**Protein abundance in wild-type mouse brain hemispheres (vehicle-treated controls) (rows 1–373 of 5971)**

Left brain hemispheres, without the cerebellum, were taken from wild-type mice that served as vehicle-treated controls in a tau immunotherapy study. The tissue was homogenized and digested, and the peptides were labelled with isobaric tags and fractionated before mass spectrometry.

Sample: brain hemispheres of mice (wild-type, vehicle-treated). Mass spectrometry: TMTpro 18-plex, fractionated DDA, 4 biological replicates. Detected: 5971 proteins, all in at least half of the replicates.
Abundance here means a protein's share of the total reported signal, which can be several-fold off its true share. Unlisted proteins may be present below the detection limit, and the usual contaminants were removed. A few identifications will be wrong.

Spectrin alpha chain, non-erythrocytic 1 (Sptan1) [P16546]: 1.1%; Tubulin alpha-1A chain (Tuba1a) [P68369]: 0.72%; Heat shock cognate 71 kDa protein (Hspa8) [P63017]: 0.69%; Spectrin beta chain, non-erythrocytic 1 (Sptbn1) [Q62261]: 0.65%; Myelin proteolipid protein (Plp1) [P60202]: 0.59%; Pyruvate kinase PKM (Pkm) [P52480]: 0.59%; Cytoplasmic dynein 1 heavy chain 1 (Dync1h1) [Q9JHU4]: 0.58%; Aconitate hydratase, mitochondrial (Aco2) [Q99KI0]: 0.54%; Dynamin-1 (Dnm1) [P39053]: 0.51%; Alpha-enolase (Eno1) [P17182]: 0.49%; ADP/ATP translocase 2 (Slc25a5) [P51881]: 0.46%; Clathrin heavy chain 1 (Cltc) [Q68FD5]: 0.45%; Plectin (Plec) [Q9QXS1]: 0.42%; Tubulin beta-4B chain (Tubb4b) [P68372]: 0.42%; Syntaxin-binding protein 1 (Stxbp1) [O08599]: 0.41%; Aspartate aminotransferase, mitochondrial (Got2) [P05202]: 0.4%; ATP synthase F(1) complex subunit alpha, mitochondrial (Atp5f1a) [Q03265]: 0.37%; Hexokinase-1 (Hk1) [P17710]: 0.35%; Myosin-10 (Myh10) [Q5SV64]: 0.35%; ADP/ATP translocase 1 (Slc25a4) [P48962]: 0.33%.
Gamma-enolase (Eno2) [P17183]: 0.33%; Sodium/potassium-transporting ATPase subunit alpha-2 (Atp1a2) [Q6PIE5]: 0.33%; Neurofilament medium polypeptide (Nefm) [P08553]: 0.32%; Elongation factor 1-alpha 1 (Eef1a1) [P10126]: 0.29%; Malate dehydrogenase, mitochondrial (Mdh2) [P08249]: 0.29%; Microtubule-associated protein 2 (Map2) [P20357]: 0.29%; Triosephosphate isomerase (Tpi1) [P17751]: 0.28%; 2',3'-cyclic-nucleotide 3'-phosphodiesterase (Cnp) [P16330]: 0.27%; Histone H2B type 1-C/E/G (H2bc4/H2bc9/H2bc18/…) [Q6ZWY9]: 0.26%; Fructose-bisphosphate aldolase A (Aldoa) [P05064]: 0.26%; Neurofilament light polypeptide (Nefl) [P08551]: 0.26%; Ubiquitin-like modifier-activating enzyme 1 (Uba1) [Q02053]: 0.25%; Microtubule-associated protein 1A (Map1a) [Q9QYR6]: 0.25%; Creatine kinase B-type (Ckb) [Q04447]: 0.25%; Spectrin beta chain (Sptbn2) [Q68FG2]: 0.25%; Microtubule-associated protein 1B (Map1b) [P14873]: 0.24%; Heat shock protein HSP 90-beta (Hsp90ab1) [P11499]: 0.24%; ATP synthase F(1) complex catalytic subunit beta, mitochondrial (Atp5f1b) [P56480]: 0.24%; Vesicle-fusing ATPase (Nsf) [P46460]: 0.24%; Ankyrin-2 (Ank2) [Q8C8R3]: 0.23%.
Phosphoglycerate kinase 1 (Pgk1) [P09411]: 0.22%; Nucleoside diphosphate kinase B (Nme2) [Q01768]: 0.22%; Histone H2AX (H2ax) [P27661]: 0.22%; V-type proton ATPase subunit E 1 (Atp6v1e1) [P50518]: 0.21%; 60 kDa heat shock protein, mitochondrial (Hspd1) [P63038]: 0.21%; MICOS complex subunit Mic60 (Immt) [Q8CAQ8]: 0.2%; Neural cell adhesion molecule 1 (Ncam1) [A0A0A6YY91]: 0.2%; Fructose-bisphosphate aldolase C (Aldoc) [P05063]: 0.19%; Protein phosphatase 3 catalytic subunit alpha (Ppp3ca) [P63328]: 0.19%; Aspartate aminotransferase, cytoplasmic (Got1) [P05201]: 0.19%; Unconventional myosin-Va (Myo5a) [Q99104]: 0.19%; Histone H4 (H4c1) [P62806]: 0.19%; Transitional endoplasmic reticulum ATPase (Vcp) [Q01853]: 0.19%; Tenascin-R (Tnr) [Q8BYI9]: 0.19%; Contactin-1 (Cntn1) [P12960]: 0.19%; Sodium/potassium-transporting ATPase subunit beta-1 (Atp1b1) [P14094]: 0.19%; Tubulin polymerization-promoting protein (Tppp) [Q7TQD2]: 0.19%; AP-2 complex subunit alpha-1 (Ap2a1) [P17426]: 0.18%; Tropomyosin 3, gamma (Tpm3) [D3Z6I8]: 0.18%; Microtubule-associated protein 6 (Map6) [Q7TSJ2]: 0.18%.
Cytochrome c oxidase subunit 5A, mitochondrial (Cox5a) [P12787]: 0.18%; NADH-ubiquinone oxidoreductase 75 kDa subunit, mitochondrial (Ndufs1) [Q91VD9]: 0.18%; Plasma membrane calcium-transporting ATPase 2 (Atp2b2) [Q9R0K7]: 0.17%; Band 4.1-like protein 3 (Epb41l3) [Q9WV92]: 0.17%; Heat shock 70 kDa protein 4 (Hspa4) [Q61316]: 0.17%; Alpha-actinin-4 (Actn4) [P57780]: 0.17%; Cytochrome b-c1 complex subunit 2, mitochondrial (Uqcrc2) [Q9DB77]: 0.17%; Glial fibrillary acidic protein (Gfap) [P03995]: 0.17%; Alpha-internexin (Ina) [P46660]: 0.17%; Dihydropyrimidinase-related protein 2 (Dpysl2) [O08553]: 0.17%; Synaptojanin-1 (Synj1) [E9Q7S0]: 0.17%; Endoplasmic reticulum chaperone BiP (Hspa5) [P20029]: 0.17%; Microtubule-actin cross-linking factor 1, isoforms 1/2/3/4 (Macf1) [Q9QXZ0]: 0.17%; Synaptotagmin-1 (Syt1) [P46096]: 0.16%; Fatty acid synthase (Fasn) [P19096]: 0.16%; Isocitrate dehydrogenase [NAD] subunit alpha, mitochondrial (Idh3a) [Q9D6R2]: 0.16%; Glucose-6-phosphate isomerase (Gpi) [P06745]: 0.16%; Neurofilament heavy polypeptide (Nefh) [P19246]: 0.16%; Septin (Septin5) [A0A338P769]: 0.16%; Disks large homolog 4 (Dlg4) [Q62108]: 0.16%.
Phosphoglycerate mutase 1 (Pgam1) [Q9DBJ1]: 0.15%; Glutamine amidotransferase-like class 1 domain-containing protein 3, mitochondrial (Gatd3) [Q9D172]: 0.15%; Glutamine synthetase (Glul) [P15105]: 0.15%; Glutamate receptor 2 (Gria2) [P23819]: 0.15%; Tubulin beta-5 chain (Tubb5) [P99024]: 0.14%; Histone H3.3 (H3-3a/H3-5) [P84244]: 0.14%; Calreticulin (Calr) [P14211]: 0.14%; Peptidyl-prolyl cis-trans isomerase A (Ppia) [P17742]: 0.14%; ATP-dependent 6-phosphofructokinase, muscle type (Pfkm) [P47857]: 0.14%; Synapsin-1 (Syn1) [O88935]: 0.14%; DmX-like protein 2 (Dmxl2) [Q8BPN8]: 0.14%; Reticulon-1 (Rtn1) [Q8K0T0]: 0.14%; Protein bassoon (Bsn) [O88737]: 0.14%; Malate dehydrogenase, cytoplasmic (Mdh1) [P14152]: 0.14%; ATP synthase peripheral stalk subunit d, mitochondrial (Atp5pd) [Q9DCX2]: 0.14%; Carbonic anhydrase 2 (Ca2) [P00920]: 0.14%; 1-phosphatidylinositol 4,5-bisphosphate phosphodiesterase beta-1 (Plcb1) [Q9Z1B3]: 0.13%; Protein piccolo (Pclo) [Q9QYX7]: 0.13%; Guanine nucleotide-binding protein G(i) subunit alpha-2 (Gnai2) [P08752]: 0.13%; Sarcoplasmic/endoplasmic reticulum calcium ATPase 2 (Atp2a2) [O55143]: 0.13%.
Glutathione S-transferase P 1 (Gstp1/Gstp2) [P19157]: 0.13%; Dynamin-like GTPase OPA1, mitochondrial (Opa1) [P58281]: 0.13%; Peroxiredoxin-6 (Prdx6) [O08709]: 0.13%; Protein disulfide-isomerase A3 (Pdia3) [P27773]: 0.13%; Glyceraldehyde-3-phosphate dehydrogenase (Gapdh) [P16858]: 0.13%; Dihydrolipoyl dehydrogenase, mitochondrial (Dld) [O08749]: 0.13%; Tubulin alpha-4A chain (Tuba4a) [P68368]: 0.13%; Serine/threonine-protein phosphatase 2A 65 kDa regulatory subunit A alpha isoform (Ppp2r1a) [Q76MZ3]: 0.13%; Stress-induced-phosphoprotein 1 (Stip1) [Q60864]: 0.13%; Actin, cytoplasmic 1 (Actb) [P60710]: 0.13%; Puromycin-sensitive aminopeptidase (Npepps) [Q11011]: 0.12%; Sodium/potassium-transporting ATPase subunit alpha-3 (Atp1a3) [Q6PIC6]: 0.12%; Calnexin (Canx) [P35564]: 0.12%; Dynamin-1-like protein (Dnm1l) [Q8K1M6]: 0.12%; V-type proton ATPase subunit B, brain isoform (Atp6v1b2) [P62814]: 0.12%; cAMP-dependent protein kinase catalytic subunit beta (Prkacb) [P68181]: 0.12%; Glycerol-3-phosphate dehydrogenase, mitochondrial (Gpd2) [Q64521]: 0.12%; Calcium/calmodulin-dependent protein kinase type II subunit beta (Camk2b) [P28652]: 0.12%; Neuromodulin (Gap43) [P06837]: 0.12%; AP-2 complex subunit beta (Ap2b1) [Q9DBG3]: 0.12%.
4-aminobutyrate aminotransferase, mitochondrial (Abat) [P61922]: 0.12%; Receptor-type tyrosine-protein phosphatase zeta (Ptprz1) [B9EKR1]: 0.12%; Non-selective voltage-gated ion channel VDAC1 (Vdac1) [Q60932]: 0.12%; Inositol 1,4,5-trisphosphate-gated calcium channel ITPR1 (Itpr1) [P11881]: 0.12%; Elongation factor 2 (Eef2) [P58252]: 0.12%; Complement component 1 Q subcomponent-binding protein, mitochondrial (C1qbp) [O35658]: 0.12%; Alpha-synuclein (Snca) [O55042]: 0.12%; T-complex protein 1 subunit theta (Cct8) [P42932]: 0.12%; Glutathione S-transferase Mu 1 (Gstm1) [P10649]: 0.11%; Heterogeneous nuclear ribonucleoproteins A2/B1 (Hnrnpa2b1) [O88569]: 0.11%; Calcium-dependent secretion activator 1 (Cadps) [Q80TJ1]: 0.11%; V-type proton ATPase 116 kDa subunit a 1 (Atp6v0a1) [Q9Z1G4]: 0.11%; Neurofascin (Nfasc) [A0A087WPX3]: 0.11%; V-type proton ATPase subunit d 1 (Atp6v0d1) [P51863]: 0.11%; Rab GDP dissociation inhibitor beta (Gdi2) [Q61598]: 0.11%; Cytochrome c oxidase subunit NDUFA4 (Ndufa4) [Q62425]: 0.11%; Syntaxin-1B (Stx1b) [P61264]: 0.11%; Heat shock 70 kDa protein 4L (Hspa4l) [P48722]: 0.11%; Hemoglobin subunit alpha (Hba) [P01942]: 0.11%; Superoxide dismutase [Mn], mitochondrial (Sod2) [P09671]: 0.11%.
Dihydropyrimidinase-related protein 1 (Crmp1) [Q6P1J1]: 0.11%; Electrogenic aspartate/glutamate antiporter SLC25A12, mitochondrial (Slc25a12) [Q8BH59]: 0.11%; Endophilin-A1 (Sh3gl2) [Q62420]: 0.11%; A-type potassium channel modulatory protein DPP6 (Dpp6) [Q9Z218]: 0.11%; Rho-associated protein kinase 2 (Rock2) [P70336]: 0.11%; Reticulon-3 (Rtn3) [Q9ES97]: 0.11%; Citrate synthase, mitochondrial (Cs) [Q9CZU6]: 0.11%; Amphiphysin (Amph) [Q7TQF7]: 0.1%; Brain acid soluble protein 1 (Basp1) [Q91XV3]: 0.1%; Ryanodine receptor 2 (Ryr2) [E9Q401]: 0.1%; Vimentin (Vim) [P20152]: 0.1%; Dynactin subunit 1 (Dctn1) [O08788]: 0.1%; ATP-citrate synthase (Acly) [Q3V117]: 0.1%; Neuronal cell adhesion molecule (Nrcam) [Q810U4]: 0.1%; Nucleolin (Ncl) [P09405]: 0.1%; Clathrin light chain B (Cltb) [Q6IRU5]: 0.1%; Succinyl-CoA:3-ketoacid coenzyme A transferase 1, mitochondrial (Oxct1) [Q9D0K2]: 0.1%; Glycogen phosphorylase, brain form (Pygb) [Q8CI94]: 0.1%; F-actin cross-linking protein (Actn1) [A1BN54]: 0.1%; Elongation factor 1-alpha 2 (Eef1a2) [P62631]: 0.1%.
Ras-related protein Rab-14 (Rab14) [Q91V41]: 0.1%; Aldehyde dehydrogenase, mitochondrial (Aldh2) [P47738]: 0.099%; WD repeat-containing protein 1 (Wdr1) [O88342]: 0.099%; Myosin-9 (Myh9) [Q8VDD5]: 0.099%; Sodium/potassium-transporting ATPase subunit alpha-1 (Atp1a1) [Q8VDN2]: 0.099%; Dihydrolipoyllysine-residue acetyltransferase component of pyruvate dehydrogenase complex, mitochondrial (Dlat) [Q8BMF4]: 0.099%; Acetyl-CoA acetyltransferase, mitochondrial (Acat1) [Q8QZT1]: 0.098%; V-type proton ATPase catalytic subunit A (Atp6v1a) [P50516]: 0.098%; Histone H1.3 (H1-3) [P43277]: 0.097%; Syntaxin-1A (Stx1a) [O35526]: 0.097%; Elongation factor Tu, mitochondrial (Tufm) [Q8BFR5]: 0.096%; Heterogeneous nuclear ribonucleoprotein K (Hnrnpk) [P61979]: 0.096%; Transketolase (Tkt) [P40142]: 0.096%; Inorganic pyrophosphatase (Ppa1) [Q9D819]: 0.096%; Dystonin (Dst) [Q91ZU6]: 0.095%; Albumin (Alb) [P07724]: 0.095%; Voltage-dependent calcium channel subunit alpha-2/delta-1 (Cacna2d1) [O08532]: 0.095%; V-type proton ATPase subunit H (Atp6v1h) [Q8BVE3]: 0.094%; 14-3-3 protein gamma (Ywhag) [P61982]: 0.094%; Prolow-density lipoprotein receptor-related protein 1 (Lrp1) [Q91ZX7]: 0.094%.
Mitochondrial import receptor subunit TOM70 (Tomm70) [Q9CZW5]: 0.093%; Fascin (Fscn1) [Q61553]: 0.093%; Succinate--CoA ligase [ADP-forming] subunit beta, mitochondrial (Sucla2) [Q9Z2I9]: 0.092%; Disks large homolog 2 (Dlg2) [Q91XM9]: 0.092%; 2-oxoglutarate dehydrogenase complex component E1 (Ogdh) [Q60597]: 0.092%; Tubulin beta-4A chain (Tubb4a) [Q9D6F9]: 0.091%; Peroxiredoxin-5, mitochondrial (Prdx5) [P99029]: 0.091%; Ras-related protein Rab-1A (Rab1a) [P62821]: 0.091%; Beta-adducin (Add2) [Q9QYB8]: 0.091%; Ankyrin 3, epithelial (Ank3) [S4R2K9]: 0.091%; Protein NDRG2 (Ndrg2) [Q9QYG0]: 0.09%; Reticulon-4 (Rtn4) [Q99P72]: 0.09%; Stress-70 protein, mitochondrial (Hspa9) [P38647]: 0.09%; Amino acid transporter heavy chain SLC3A2 (Slc3a2) [P10852]: 0.09%; Alpha-aminoadipic semialdehyde dehydrogenase (Aldh7a1) [Q9DBF1]: 0.089%; Catenin alpha-2 (Ctnna2) [Q61301]: 0.089%; Succinate dehydrogenase [ubiquinone] flavoprotein subunit, mitochondrial (Sdha) [Q8K2B3]: 0.089%; 2-oxoglutarate dehydrogenase-like, mitochondrial (Ogdhl) [B2RXT3]: 0.088%; Cytosolic 10-formyltetrahydrofolate dehydrogenase (Aldh1l1) [Q8R0Y6]: 0.087%; Plasma membrane calcium-transporting ATPase 1 (Atp2b1) [G5E829]: 0.087%.
Endophilin-B2 (Sh3glb2) [Q8R3V5]: 0.087%; CD166 antigen (Alcam) [Q61490]: 0.086%; Heterogeneous nuclear ribonucleoprotein U (Hnrnpu) [Q8VEK3]: 0.086%; Nesprin-1 (Syne1) [Q6ZWR6]: 0.086%; CYFIP-related Rac1 interactor B (Cyrib) [Q921M7]: 0.085%; Heterogeneous nuclear ribonucleoprotein H (Hnrnph1) [O35737]: 0.085%; Matrin-3 (Matr3) [Q8K310]: 0.085%; Myc box-dependent-interacting protein 1 (Bin1) [O08539]: 0.084%; Cytochrome b-c1 complex subunit 1, mitochondrial (Uqcrc1) [Q9CZ13]: 0.084%; Myelin-oligodendrocyte glycoprotein (Mog) [Q61885]: 0.084%; Endoplasmin (Hsp90b1) [P08113]: 0.083%; Spectrin beta chain, erythrocytic (Sptb) [P15508]: 0.083%; Alanine--tRNA ligase, cytoplasmic (Aars1) [Q8BGQ7]: 0.083%; Caskin-1 (Caskin1) [Q6P9K8]: 0.083%; SRC kinase signaling inhibitor 1 (Srcin1) [A0A571BDG0]: 0.082%; ATP synthase peripheral stalk subunit b, mitochondrial (Atp5pb) [Q9CQQ7]: 0.082%; Pyruvate carboxylase, mitochondrial (Pc) [Q05920]: 0.082%; Protein kinase C beta type (Prkcb) [P68404]: 0.082%; Neuroplastin (Nptn) [P97300]: 0.082%; Cytoplasmic FMR1-interacting protein 2 (Cyfip2) [Q5SQX6]: 0.082%.
Pyruvate dehydrogenase E1 component subunit alpha, somatic form, mitochondrial (Pdha1) [P35486]: 0.082%; Rab GDP dissociation inhibitor alpha (Gdi1) [P50396]: 0.081%; Isocitrate dehydrogenase (Idh3b) [Q91VA7]: 0.081%; Trifunctional enzyme subunit alpha, mitochondrial (Hadha) [Q8BMS1]: 0.081%; Succinate dehydrogenase [ubiquinone] iron-sulfur subunit, mitochondrial (Sdhb) [Q9CQA3]: 0.081%; Guanine deaminase (Gda) [Q9R111]: 0.08%; Hemoglobin subunit beta-1 (Hbb-b1) [P02088]: 0.08%; Unconventional myosin-XVIIIa (Myo18a) [Q9JMH9]: 0.08%; Cell adhesion molecule 2 (Cadm2) [Q8BLQ9]: 0.08%; NADH dehydrogenase [ubiquinone] iron-sulfur protein 2, mitochondrial (Ndufs2) [Q91WD5]: 0.08%; Dihydrolipoyllysine-residue succinyltransferase component of 2-oxoglutarate dehydrogenase complex, mitochondrial (Dlst) [Q9D2G2]: 0.08%; Tubulin alpha-1B chain (Tuba1b) [P05213]: 0.079%; Heat shock protein HSP 90-alpha (Hsp90aa1) [P07901]: 0.079%; Annexin A6 (Anxa6) [P14824]: 0.079%; Non-selective voltage-gated ion channel VDAC3 (Vdac3) [Q60931]: 0.079%; Ras-related protein Rab-7a (Rab7a) [P51150]: 0.078%; Visinin-like protein 1 (Vsnl1) [P62761]: 0.078%; Phosphatidylinositol transfer protein alpha isoform (Pitpna) [P53810]: 0.078%; Protein NipSnap homolog 1 (Nipsnap1) [O55125]: 0.078%; L-lactate dehydrogenase B chain (Ldhb) [P16125]: 0.078%.
Solute carrier family 12 member 5 (Slc12a5) [Q91V14]: 0.078%; Calcineurin subunit B type 1 (Ppp3r1) [Q63810]: 0.078%; NADH dehydrogenase [ubiquinone] 1 alpha subcomplex subunit 10, mitochondrial (Ndufa10) [Q99LC3]: 0.078%; Heat shock protein 105 kDa (Hsph1) [Q61699]: 0.077%; T-complex protein 1 subunit epsilon (Cct5) [P80316]: 0.077%; Cytochrome b-c1 complex subunit Rieske, mitochondrial (Uqcrfs1) [Q9CR68]: 0.077%; Protein SET (Set) [Q9EQU5]: 0.077%; Talin-2 (Tln2) [Q71LX4]: 0.077%; Heat shock 70 kDa protein 12A (Hspa12a) [Q8K0U4]: 0.076%; Solute carrier family 25 member 3 (Slc25a3) [Q8VEM8]: 0.076%; Protein kinase C and casein kinase substrate in neurons protein 1 (Pacsin1) [Q61644]: 0.076%; Mitochondrial proton/calcium exchanger protein (Letm1) [Q9Z2I0]: 0.075%; Intersectin-1 (Itsn1) [E9Q0N0]: 0.075%; Adenylate kinase isoenzyme 1 (Ak1) [Q9R0Y5]: 0.075%; Phosphatidylethanolamine-binding protein 1 (Pebp1) [P70296]: 0.075%; Protein disulfide-isomerase A4 (Pdia4) [P08003]: 0.075%; Erythrocyte membrane protein band 4.1 like 1 (Epb41l1) [E9PV14]: 0.075%; Ubiquitin carboxyl-terminal hydrolase 5 (Usp5) [P56399]: 0.075%; Septin-6 (Septin6) [Q9R1T4]: 0.075%; Disks large homolog 3 (Dlg3) [P70175]: 0.074%.
Guanine nucleotide-binding protein G(I)/G(S)/G(T) subunit beta-1 (Gnb1) [P62874]: 0.074%; Adenylyl cyclase-associated protein 1 (Cap1) [P40124]: 0.074%; Glycogen phosphorylase, muscle form (Pygm) [Q9WUB3]: 0.074%; Transcriptional activator protein Pur-alpha (Pura) [P42669]: 0.074%; Adaptin ear-binding coat-associated protein 1 (Necap1) [Q9CR95]: 0.074%; Nck-associated protein 1 (Nckap1) [P28660]: 0.074%; Glutamate dehydrogenase 1, mitochondrial (Glud1) [P26443]: 0.073%; Dual specificity mitogen-activated protein kinase kinase 1 (Map2k1) [P31938]: 0.073%; Sodium/potassium-transporting ATPase subunit beta-2 (Atp1b2) [P14231]: 0.073%; Actin-related protein 3 (Actr3) [Q99JY9]: 0.073%; Calretinin (Calb2) [Q08331]: 0.073%; NADH dehydrogenase [ubiquinone] flavoprotein 1, mitochondrial (Ndufv1) [Q91YT0]: 0.073%; Claudin-11 (Cldn11) [Q60771]: 0.073%; Cytoskeleton-associated protein 5 (Ckap5) [A2AGT5]: 0.072%; Succinate--CoA ligase [ADP/GDP-forming] subunit alpha, mitochondrial (Suclg1) [Q9WUM5]: 0.072%; Gamma-soluble NSF attachment protein (Napg) [Q9CWZ7]: 0.072%; Kinesin-like protein KIF1A (Kif1a) [P33173]: 0.072%; Septin-7 (Septin7) [O55131]: 0.071%; Cytosolic acyl coenzyme A thioester hydrolase (Acot7) [Q91V12]: 0.071%; Mitochondrial inner membrane m-AAA protease component AFG3L2 (Afg3l2) [Q8JZQ2]: 0.07%.
Creatine kinase U-type, mitochondrial (Ckmt1) [P30275]: 0.07%; Neurotrimin (Ntm) [Q99PJ0]: 0.07%; 10 kDa heat shock protein, mitochondrial (Hspe1) [Q64433]: 0.069%; Alpha-soluble NSF attachment protein (Napa) [Q9DB05]: 0.069%; ATP-dependent 6-phosphofructokinase, platelet type (Pfkp) [Q9WUA3]: 0.069%; BAR/IMD domain-containing adapter protein 2 (Baiap2) [Q8BKX1]: 0.069%; Unconventional myosin-Id (Myo1d) [Q5SYD0]: 0.069%; Coronin-1A (Coro1a) [O89053]: 0.069%; Synapsin-3 (Syn3) [Q8JZP2]: 0.069%; Drebrin (Dbn1) [Q9QXS6]: 0.069%; L-lactate dehydrogenase A chain (Ldha) [P06151]: 0.069%; Protein disulfide-isomerase (P4hb) [P09103]: 0.069%; Cofilin-1 (Cfl1) [P18760]: 0.068%; Vacuolar protein sorting-associated protein 35 (Vps35) [Q9EQH3]: 0.068%; Calcium-transporting ATPase (Atp2b3) [A2ALL9]: 0.068%; Methylmalonate-semialdehyde/malonate-semialdehyde dehydrogenase [acylating], mitochondrial (Aldh6a1) [Q9EQ20]: 0.068%; Kinesin-1 heavy chain (Kif5b) [Q61768]: 0.067%; ATP synthase peripheral stalk subunit OSCP, mitochondrial (Atp5po) [Q9DB20]: 0.067%; Neural cell adhesion molecule 2 (Ncam2) [O35136]: 0.067%; Ubiquitin carboxyl-terminal hydrolase isozyme L1 (Uchl1) [Q9R0P9]: 0.067%.
Calmodulin-3 (Calm3/Calm2/Calm1) [P0DP28]: 0.067%; Cullin-associated NEDD8-dissociated protein 1 (Cand1) [Q6ZQ38]: 0.067%; Ketimine reductase mu-crystallin (Crym) [O54983]: 0.067%; F-actin-capping protein subunit alpha-2 (Capza2) [P47754]: 0.067%; Neurobeachin (Nbea) [Q9EPN1]: 0.066%; Ras/Rap GTPase-activating protein SynGAP (Syngap1) [F6SEU4]: 0.066%; 14-3-3 protein zeta/delta (Ywhaz) [P63101]: 0.066%; Leucine-rich glioma-inactivated protein 1 (Lgi1) [Q9JIA1]: 0.066%; Septin-8 (Septin8) [Q8CHH9]: 0.066%; AP-2 complex subunit mu (Ap2m1) [P84091]: 0.066%; Phosphoglucomutase-1 (Pgm1) [Q9D0F9]: 0.066%; 2-iminobutanoate/2-iminopropanoate deaminase (Rida) [P52760]: 0.066%; Serine/threonine-protein kinase DCLK1 (Dclk1) [Q9JLM8]: 0.066%; Hypoxia up-regulated protein 1 (Hyou1) [Q9JKR6]: 0.065%; V-type proton ATPase subunit C 1 (Atp6v1c1) [Q9Z1G3]: 0.065%; Synaptosomal-associated protein 47 (Snap47) [Q8R570]: 0.065%; Secernin-1 (Scrn1) [Q9CZC8]: 0.065%; Calcium/calmodulin-dependent protein kinase type II subunit alpha (Camk2a) [P11798]: 0.064%; Ubiquitin carboxyl-terminal hydrolase 9X (Usp9x) [P70398]: 0.064%; Vinculin (Vcl) [Q64727]: 0.064%.
Tripeptidyl-peptidase 2 (Tpp2) [Q64514]: 0.064%; cGMP-dependent 3',5'-cyclic phosphodiesterase (Pde2a) [Q922S4]: 0.063%; AP-3 complex subunit beta-2 (Ap3b2) [Q9JME5]: 0.063%; Prolyl endopeptidase (Prep) [Q9QUR6]: 0.063%; Core histone macro-H2A.1 (Macroh2a1) [Q9QZQ8]: 0.063%; Liprin-alpha-3 (Ppfia3) [P60469]: 0.063%; Microtubule-associated protein tau (Mapt) [P10637]: 0.063%; Polyadenylate-binding protein 1 (Pabpc1) [P29341]: 0.063%; Beta-soluble NSF attachment protein (Napb) [P28663]: 0.063%; Lamin-B2 (Lmnb2) [P21619]: 0.063%; Guanine nucleotide-binding protein G(o) subunit alpha (Gnao1) [P18872]: 0.062%; Actin-related protein 2/3 complex subunit 2 (Arpc2) [Q9CVB6]: 0.062%; Ubiquitin thioesterase OTUB1 (Otub1) [Q7TQI3]: 0.062%; Prelamin-A/C (Lmna) [P48678]: 0.061%; Epidermal growth factor receptor substrate 15-like 1 (Eps15l1) [Q60902]: 0.061%; T-complex protein 1 subunit gamma (Cct3) [P80318]: 0.061%; AP-1 complex subunit beta-1 (Ap1b1) [O35643]: 0.061%; Pyruvate dehydrogenase E1 component subunit beta, mitochondrial (Pdhb) [Q9D051]: 0.061%; Plastin-3 (Pls3) [Q99K51]: 0.061%; G protein-regulated inducer of neurite outgrowth 1 (Gprin1) [Q3UNH4]: 0.06%.
Protein RUFY3 (Rufy3) [Q9D394]: 0.06%; Synaptic vesicle glycoprotein 2A (Sv2a) [Q9JIS5]: 0.06%; Protein phosphatase methylesterase 1 (Ppme1) [Q8BVQ5]: 0.06%; ERC protein 2 (Erc2) [Q6PH08]: 0.06%; Microtubule cross-linking factor 3 (Mtcl3) [Q6NZL0]: 0.06%; Phospholipid-transporting ATPase IA (Atp8a1) [P70704]: 0.059%; NADH dehydrogenase [ubiquinone] 1 alpha subcomplex subunit 9, mitochondrial (Ndufa9) [Q9DC69]: 0.059%; Eukaryotic initiation factor 4A-II (Eif4a2) [P10630]: 0.059%; Receptor-type tyrosine-protein phosphatase delta (Ptprd) [Q64487]: 0.059%; Ras-related protein Rab-3A (Rab3a) [P63011]: 0.059%; AP-2 complex subunit alpha-2 (Ap2a2) [P17427]: 0.059%; Disks large homolog 1 (Dlg1) [Q811D0]: 0.059%; Adenylyl cyclase-associated protein 2 (Cap2) [Q9CYT6]: 0.058%; Gamma-adducin (Add3) [Q9QYB5]: 0.058%; Mitogen-activated protein kinase 1 (Mapk1) [P63085]: 0.058%; Asparagine--tRNA ligase, cytoplasmic (Nars1) [Q8BP47]: 0.058%; Leukotriene A-4 hydrolase (Lta4h) [P24527]: 0.058%; Protein kinase C epsilon type (Prkce) [P16054]: 0.058%; Rho GTPase-activating protein 1 (Arhgap1) [Q5FWK3]: 0.058%; Serine--tRNA ligase, cytoplasmic (Sars1) [P26638]: 0.057%.
Small ribosomal subunit protein uS2 (Rpsa) [P14206]: 0.057%; Kinesin-like protein KIF21A (Kif21a) [Q9QXL2]: 0.057%; Neural cell adhesion molecule L1 (L1cam) [P11627]: 0.057%; Transforming protein RhoA (Rhoa) [Q9QUI0]: 0.057%; Alcohol dehydrogenase class-3 (Adh5) [P28474]: 0.057%; ATP-dependent RNA helicase DDX1 (Ddx1) [Q91VR5]: 0.057%; Immunoglobulin superfamily member 8 (Igsf8) [Q8R366]: 0.057%; N(G),N(G)-dimethylarginine dimethylaminohydrolase 1 (Ddah1) [Q9CWS0]: 0.056%; Acidic leucine-rich nuclear phosphoprotein 32 family member A (Anp32a) [O35381]: 0.056%; Fumarate hydratase, mitochondrial (Fh) [P97807]: 0.056%; Limbic system-associated membrane protein (Lsamp) [Q8BLK3]: 0.056%; Protein transport protein Sec31A (Sec31a) [Q3UPL0]: 0.056%; ATP synthase F(0) complex subunit e, mitochondrial (Atp5me) [Q06185]: 0.056%.

The most abundant proteins are typical of brain tissue. Cytoskeletal proteins such as non-erythrocytic spectrins, tubulins, neurofilaments and MAP2 rank near the top, along with glycolytic and mitochondrial enzymes and synaptic vesicle machinery like dynamin-1 and Munc18-1 (Stxbp1). Myelin proteins such as PLP1 and CNP reflect the white matter in the hemisphere.